## SWM1 – Anaphase-promoting complex subunit SWM1 in Saccharomyces cerevisiae

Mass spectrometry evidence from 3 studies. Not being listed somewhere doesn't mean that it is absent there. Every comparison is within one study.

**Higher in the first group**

10 h vs 0 h in sporulation medium — diploid SK1 budding yeast cells — 2.7× (n=3)

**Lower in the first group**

ndt80 deletion vs wild type, both at 10 h in sporulation medium — diploid SK1 budding yeast cells — 2.9× (n=3)

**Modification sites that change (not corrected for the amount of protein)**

S5 phosphorylation (Q12379): rapamycin for 1 h vs untreated, in npr1 deletion cells — Saccharomyces cerevisiae cells grown in synthetic dextrose complete medium — 1.5× lower (n=3)
S71 phosphorylation (Q12379): nitrogen starvation vs exponential growth, wild type — Saccharomyces cerevisiae wild-type cells grown in synthetic dextrose complete medium — 2× higher (n=6)